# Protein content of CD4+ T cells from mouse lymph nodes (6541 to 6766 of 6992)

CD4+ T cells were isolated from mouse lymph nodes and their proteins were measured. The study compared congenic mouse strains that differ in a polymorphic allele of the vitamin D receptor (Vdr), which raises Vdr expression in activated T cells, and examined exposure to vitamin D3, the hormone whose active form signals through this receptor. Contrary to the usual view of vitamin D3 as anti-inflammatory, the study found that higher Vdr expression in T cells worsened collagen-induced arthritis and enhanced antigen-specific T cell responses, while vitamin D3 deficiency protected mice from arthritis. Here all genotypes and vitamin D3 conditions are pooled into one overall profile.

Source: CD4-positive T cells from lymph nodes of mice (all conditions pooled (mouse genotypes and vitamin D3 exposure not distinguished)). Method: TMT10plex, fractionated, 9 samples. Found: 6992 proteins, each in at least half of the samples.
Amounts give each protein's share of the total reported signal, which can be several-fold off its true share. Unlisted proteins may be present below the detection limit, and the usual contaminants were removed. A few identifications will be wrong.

| Rank | Gene | Share (ppm) |
| --- | --- | --- |
| 6541 | Poglut3 | 4.7 |
| 6542 | Kat5 | 4.7 |
| 6543 | Ap1ar | 4.7 |
| 6544 | Slf2 | 4.7 |
| 6545 | Tmem63a | 4.6 |
| 6546 | Wdr62 | 4.6 |
| 6547 | Gdap2 | 4.6 |
| 6548 | Praf2 | 4.6 |
| 6549 | Tjap1 | 4.6 |
| 6550 | Kcna3/Kcna1 | 4.6 |
| 6551 | Asb3 | 4.6 |
| 6552 | Med26 | 4.6 |
| 6553 | Mbtd1 | 4.6 |
| 6554 | Pde4dip | 4.6 |
| 6555 | Pea15 | 4.6 |
| 6556 | Tcf12 | 4.6 |
| 6557 | Sorl1 | 4.6 |
| 6558 | C1galt1 | 4.6 |
| 6559 | Cpd | 4.5 |
| 6560 | Kynu | 4.5 |
| 6561 | P33monox | 4.5 |
| 6562 | Neu3 | 4.5 |
| 6563 | Sit1 | 4.5 |
| 6564 | Atp8b2 | 4.5 |
| 6565 | Sec24d | 4.5 |
| 6566 | Asb6 | 4.5 |
| 6567 | Dennd5a | 4.5 |
| 6568 | Sav1 | 4.5 |
| 6569 | Znf146 | 4.5 |
| 6570 | Sema4c | 4.5 |
| 6571 | Nat9 | 4.5 |
| 6572 | Ppp6r2 | 4.5 |
| 6573 | Tasor2 | 4.5 |
| 6574 | Gtf3c6 | 4.5 |
| 6575 | Ark2n | 4.5 |
| 6576 | Zfp53 | 4.4 |
| 6577 | Palm | 4.4 |
| 6578 | Spidr | 4.4 |
| 6579 | Thap11 | 4.4 |
| 6580 | Krt18 | 4.4 |
| 6581 | Lipt2 | 4.4 |
| 6582 | Il1rap | 4.4 |
| 6583 | Znf524 | 4.4 |
| 6584 | Tm9sf1 | 4.4 |
| 6585 | Selenoi | 4.4 |
| 6586 | Ccsap | 4.3 |
| 6587 | Mrnip | 4.3 |
| 6588 | Bod1 | 4.3 |
| 6589 | Med13l | 4.3 |
| 6590 | Csta2 | 4.3 |
| 6591 | Gnptg | 4.3 |
| 6592 | Fah | 4.3 |
| 6593 | Retreg2 | 4.3 |
| 6594 | Edem2 | 4.3 |
| 6595 | Scml4 | 4.3 |
| 6596 | Nudt1 | 4.3 |
| 6597 | Tgfbr1/Acvr1b | 4.3 |
| 6598 | Dna2 | 4.3 |
| 6599 | Dusp12 | 4.2 |
| 6600 | Stard9 | 4.2 |
| 6601 | Mprip | 4.2 |
| 6602 | Edrf1 | 4.2 |
| 6603 | Mtnd4 | 4.2 |
| 6604 | Sema4a | 4.2 |
| 6605 | Rfwd3 | 4.1 |
| 6606 | Pacc1 | 4.1 |
| 6607 | Sft2d2 | 4.1 |
| 6608 | Bltp3a | 4.1 |
| 6609 | Eef2kmt | 4.1 |
| 6610 | Tanc1 | 4.1 |
| 6611 | Dcaf11 | 4.1 |
| 6612 | Pmm1 | 4.1 |
| 6613 | Pigg | 4.1 |
| 6614 | Fem1b | 4.1 |
| 6615 | A630001G21Rik | 4.1 |
| 6616 | Rnf113a1 | 4.1 |
| 6617 | Cul7 | 4.1 |
| 6618 | Aifm2 | 4.1 |
| 6619 | Retreg3 | 4.1 |
| 6620 | Nrn1 | 4.1 |
| 6621 | Mib2 | 4.1 |
| 6622 | Mlx | 4 |
| 6623 | Wwox | 4 |
| 6624 | Thap1 | 4 |
| 6625 | Tk2 | 4 |
| 6626 | Rnf170 | 4 |
| 6627 | Il4i1 | 4 |
| 6628 | Magi3 | 4 |
| 6629 | Tmem181a | 4 |
| 6630 | Depdc5 | 4 |
| 6631 | Mplkip | 4 |
| 6632 | Il17ra | 4 |
| 6633 | Slf1 | 4 |
| 6634 | Rtel1 | 4 |
| 6635 | Serpinh1 | 4 |
| 6636 | Dlg4 | 4 |
| 6637 | Golga1 | 4 |
| 6638 | Bora | 3.9 |
| 6639 | Fbxl19 | 3.9 |
| 6640 | Dcaf10 | 3.9 |
| 6641 | Vezt | 3.9 |
| 6642 | Iqce | 3.9 |
| 6643 | Zbtb48 | 3.9 |
| 6644 | Slc4a1 | 3.9 |
| 6645 | Zfp930 | 3.9 |
| 6646 | Mtif3 | 3.9 |
| 6647 | Pls1 | 3.9 |
| 6648 | Pacs2 | 3.9 |
| 6649 | Trmt44 | 3.9 |
| 6650 | Scarb1 | 3.9 |
| 6651 | Ncs1 | 3.9 |
| 6652 | Pnpla7 | 3.9 |
| 6653 | Lrsam1 | 3.9 |
| 6654 | Cntnap5a/Cntnap5b | 3.9 |
| 6655 | H2-Q8 | 3.9 |
| 6656 | Treml1 | 3.9 |
| 6657 | Bloc1s6 | 3.8 |
| 6658 | Kctd18 | 3.8 |
| 6659 | Thap4 | 3.8 |
| 6660 | Capn15 | 3.8 |
| 6661 | Zfp397 | 3.8 |
| 6662 | Nes | 3.8 |
| 6663 | Ddah2 | 3.8 |
| 6664 | Atxn7l3 | 3.8 |
| 6665 | Adck1 | 3.8 |
| 6666 | Reep1 | 3.8 |
| 6667 | Arhgap31 | 3.8 |
| 6668 | Ccdc92 | 3.8 |
| 6669 | Parvb | 3.8 |
| 6670 | Nek4 | 3.8 |
| 6671 | Cnst | 3.8 |
| 6672 | Vps13b | 3.8 |
| 6673 | Wdr24 | 3.7 |
| 6674 | Erf | 3.7 |
| 6675 | Atpsckmt | 3.7 |
| 6676 | Ttc39c | 3.7 |
| 6677 | Slc5a3 | 3.7 |
| 6678 | Tnrc6c | 3.7 |
| 6679 | Ly6d | 3.7 |
| 6680 | Eif4ebp1 | 3.7 |
| 6681 | Fzr1 | 3.7 |
| 6682 | Tmem62 | 3.7 |
| 6683 | Ankrd10 | 3.7 |
| 6684 | Lztr1 | 3.7 |
| 6685 | Tefm | 3.7 |
| 6686 | Lsr | 3.6 |
| 6687 | Col2a1 | 3.6 |
| 6688 | Vps37c | 3.6 |
| 6689 | Samd9l | 3.6 |
| 6690 | Ptger4 | 3.6 |
| 6691 | Arhgef11 | 3.6 |
| 6692 | Pdss2 | 3.6 |
| 6693 | Rad51c | 3.6 |
| 6694 | Tatdn3 | 3.6 |
| 6695 | Gpat3 | 3.6 |
| 6696 | Dennd1b | 3.6 |
| 6697 | Ric8b | 3.6 |
| 6698 | Ppic | 3.6 |
| 6699 | Adcy7 | 3.6 |
| 6700 | R3hdm2 | 3.6 |
| 6701 | Tmed1 | 3.5 |
| 6702 | Myo1f | 3.5 |
| 6703 | Smim26 | 3.5 |
| 6704 | Prr14l | 3.5 |
| 6705 | Cenpl | 3.5 |
| 6706 | Als2cl | 3.5 |
| 6707 | Zeb2 | 3.5 |
| 6708 | Alox12 | 3.5 |
| 6709 | Znhit2 | 3.4 |
| 6710 | Acot1 | 3.4 |
| 6711 | Rnf34 | 3.4 |
| 6712 | Hbp1 | 3.4 |
| 6713 | Glmp | 3.4 |
| 6714 | Chpf2 | 3.4 |
| 6715 | Rpp25 | 3.4 |
| 6716 | Nfic | 3.4 |
| 6717 | Clk4 | 3.4 |
| 6718 | Ppp1r35 | 3.4 |
| 6719 | Ccdc71l | 3.4 |
| 6720 | Phlda3 | 3.3 |
| 6721 | Ccpg1 | 3.3 |
| 6722 | Afap1 | 3.3 |
| 6723 | Gpank1 | 3.3 |
| 6724 | Bend5 | 3.3 |
| 6725 | Ndufaf3 | 3.3 |
| 6726 | Chchd5 | 3.3 |
| 6727 | Slc25a45 | 3.3 |
| 6728 | Tmem59 | 3.3 |
| 6729 | Dpp7 | 3.3 |
| 6730 | Myo6 | 3.3 |
| 6731 | Klhl12 | 3.3 |
| 6732 | Slc25a40 | 3.3 |
| 6733 | Ston1 | 3.3 |
| 6734 | Aar2 | 3.3 |
| 6735 | Nthl1 | 3.3 |
| 6736 | Trim11 | 3.3 |
| 6737 | Ugt1a1/Ugt1a9/Ugt1a7/… | 3.3 |
| 6738 | Pex10 | 3.3 |
| 6739 | Ggta1 | 3.3 |
| 6740 | Retreg1 | 3.2 |
| 6741 | Znf445 | 3.2 |
| 6742 | Rad54b | 3.2 |
| 6743 | Zdhhc6 | 3.2 |
| 6744 | Sufu | 3.2 |
| 6745 | Cep83 | 3.2 |
| 6746 | Nus1 | 3.2 |
| 6747 | Kbtbd8 | 3.2 |
| 6748 | Mocs1 | 3.2 |
| 6749 | Man1a2 | 3.1 |
| 6750 | Pigo | 3.1 |
| 6751 | Atf4 | 3.1 |
| 6752 | Pop5 | 3.1 |
| 6753 | Trio | 3.1 |
| 6754 | Themis2 | 3.1 |
| 6755 | Ttc17 | 3.1 |
| 6756 | Znf639 | 3.1 |
| 6757 | Il27ra | 3.1 |
| 6758 | Rpain | 3 |
| 6759 | C2cd2l | 3 |
| 6760 | Ctso | 3 |
| 6761 | Eif4ebp2 | 3 |
| 6762 | Prkce | 3 |
| 6763 | Cox11 | 3 |
| 6764 | Rpgrip1l | 3 |
| 6765 | Dtx3 | 3 |
| 6766 | Pabir1 | 3 |